# Tmem259 – Membralin, Mus musculus [Q8CIV2]

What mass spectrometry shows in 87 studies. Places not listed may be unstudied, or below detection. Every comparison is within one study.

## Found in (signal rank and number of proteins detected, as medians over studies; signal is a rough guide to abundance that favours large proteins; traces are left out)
Hepa 1-6 cells  rank 2500 of 7800 (1 study)
cardiomyocytes  rank 2400 of 5500 (1 study)
hepatoma cells  rank 3100 of 8600 (1 study)
brain endothelial cells  rank 2600 of 5800 (2 studies, 330 to 4900)
dorsal root ganglion  rank 3200 of 7900 (3 studies, 1800 to 5100)
spinal cord macrophages  rank 3400 of 8400 (1 study)
Neuro-2a cells  rank 3300 of 7200 (2 studies, 2800 to 3800)
liver-recruited macrophages  rank 2700 of 4600 (1 study)
microglia  rank 3600 of 7400 (1 study)
jejunum  rank 2900 of 4500 (2 studies, 2500 to 3400)
kidney  rank 3600 of 6800 (5 studies, 3000 to 6100)
liver  rank 3800 of 7200 (9 studies, middle half 3200 to 4500)
brain  rank 3900 of 7400 (5 studies, 620 to 6100)
hippocampus  rank 3800 of 7100 (2 studies, 3500 to 4100)
B16-F10 cells  rank 4100 of 7400 (1 study)
cortical neurons  rank 4000 of 6900 (1 study)
kidney tubules  rank 3800 of 6100 (2 studies)
hypothalamus  rank 3800 of 6200 (2 studies)
cortex  rank 4000 of 6700 (1 study)
fibroblasts  rank 4300 of 7900 (1 study)
embryonic fibroblasts  rank 4100 of 6900 (7 studies, 3300 to 4400)
embryonic stem cells  rank 4100 of 6800 (3 studies, 2800 to 4700)
retina  rank 4200 of 7300 (1 study)
hepatocytes  rank 4400 of 7100 (2 studies, 3700 to 5000)
liver sinusoidal endothelial cells  rank 4200 of 6500 (1 study)
adipose tissue  rank 4200 of 6500 (1 study)
cultured microglia  rank 4400 of 7000 (1 study)
forebrain  rank 4600 of 7600 (1 study)
ovary  rank 4700 of 7900 (1 study)
bone marrow-derived macrophages  rank 4100 of 6100 (1 study)
bone marrow inflammatory monocytes  rank 4300 of 6700 (1 study)
colon  rank 5200 of 9400 (2 studies, 4900 to 5500)
cerebellum  rank 4500 of 6900 (1 study)
striatum  rank 5100 of 8800 (1 study)
kidney glomerulus  rank 5100 of 8800 (1 study)
Th2 cells  rank 4700 of 7200 (1 study)
stomach  rank 4600 of 7100 (1 study)
brown adipose tissue  rank 4600 of 7000 (2 studies, 4000 to 5200)
podocytes  rank 4800 of 7400 (1 study)
CD8+ T cells  rank 4700 of 7100 (3 studies, 4500 to 5500)
hematopoietic progenitor cells  rank 4600 of 6600 (1 study)
ML-1 cells  rank 4800 of 7000 (1 study)
intestinal epithelial cells  rank 5000 of 7300 (1 study)
IMG microglial cells  rank 5000 of 7300 (1 study)
lung  rank 6000 of 9100 (3 studies, 4800 to 6100)
subcutaneous adipose tissue  rank 5900 of 8700 (1 study)
testis  rank 6300 of 9500 (2 studies, 5800 to 6800)
visceral adipose tissue  rank 6100 of 8700 (1 study)

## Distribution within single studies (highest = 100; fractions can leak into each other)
brain 100, lung 31, stomach 29, bone marrow 15
dorsal root ganglion 100, dorsal spinal cord 16, paw skin 9
fractions of neural stem cells: nucleus 100, whole 61, cytosol 23
fractions of 4T1 cells: motile vesicles 100, blebbisomes 38, 2800 g pellet 25, large extracellular vesicles 13, down to small extracellular vesicles 4

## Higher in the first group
activated vs naive [primary B cells from mouse lymph nodes]: 2.7x (n=3)
anti-CD40 (40 h) vs naive [B cells purified from lymph nodes of adult C57BL/6 mice]: 3.2x (n=3)
anti-CD40 + IL-4 (40 h) vs naive [B cells purified from lymph nodes of adult C57BL/6 mice]: 5.3x (n=3)
anti-IgM + anti-CD40 (40 h) vs naive [B cells purified from lymph nodes of adult C57BL/6 mice]: 3.1x (n=3)
anti-IgM + anti-CD40 + IL-4 (40 h) vs naive [B cells purified from lymph nodes of adult C57BL/6 mice]: 4.2x (n=3)
anti-IgM + IL-4 (40 h) vs naive [B cells purified from lymph nodes of adult C57BL/6 mice]: 5.7x (n=3)
CD3/CD28 activation for 24 h vs non-stimulated, empty vector [primary CD4+ T cells from mice transduced with an empty vector]: 1.8x (n=4)
CD3/CD28 activation for 48 h vs non-stimulated, empty vector [primary CD4+ T cells from mice transduced with an empty vector]: 1.8x (n=4)
CD3/CD28 stimulation for 48 h vs not stimulated, Foxk1 knockout [CD8+ T cells from wild-type mice]: 2x (n=4)
wild-type C. rodentium-attached cells (6 dpi) vs uninfected [EpCAM+ colonic epithelial cells sorted from distal colon of C57BL/6 mice]: 1.5x (n=3)
CRM12 C. rodentium-attached cells (6 dpi) vs uninfected [EpCAM+ colonic epithelial cells sorted from distal colon of C57BL/6 mice]: 1.5x (n=3)
young plasma sEV injection vs PBS injection [kidney of 21-month-old male C57BL/6J mice]: 1.3x (n=4)
hepatocyte-specific Atg7 knockout vs control [cytoplasmic fraction of livers from 3-month-old C57BL/6 mice]: 2.2x
hepatocyte Atg7 knockout with p62 S351A vs control [cytoplasmic fraction of livers from 3-month-old C57BL/6 mice]: 1.9x
zygotene vs leptotene spermatocytes [sorted male germ cells from mouse testis]: 1.9x (n=3)

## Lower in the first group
Alpk3 W1538X mutant (control AAV9) vs wild type [hearts of adult C57BL/6J mice]: 7.4x (n=5)
p62 T352A knock-in vs p62 wild type, both with hepatocyte Atg7 knockout [cytoplasmic fraction of livers from 3-month-old C57BL/6 mice]: 1.7x
4F mini-oocytes (day 21) vs in vivo fully grown oocytes [oocyte-like cells (mini-oocytes) induced in culture from mouse embryonic stem cells vs fully grown oocytes collected from ovaries of mice]: 2.6x (n=3)
smooth muscle-specific LRP1 knockout vs wild type [superior mesenteric artery of 14-week-old mice]: quantified only in wild type (n=4)

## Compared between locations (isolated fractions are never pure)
MoVes vs small EVs [extracellular vesicles from mouse 4T1 breast cancer cells]: 28x higher (n=3)
MoVes vs large EVs [extracellular vesicles from mouse 4T1 breast cancer cells]: 6.4x higher (n=3)
dorsal spinal cord vs dorsal root ganglia [Mus musculus]: 6.1x lower (n=6)
nucleus vs cytosol [mouse neural stem cells]: 3.5x higher (n=4)
epithelial cell-enriched fraction vs whole jejunum tissue [Mus musculus]: 2.1x higher (n=9)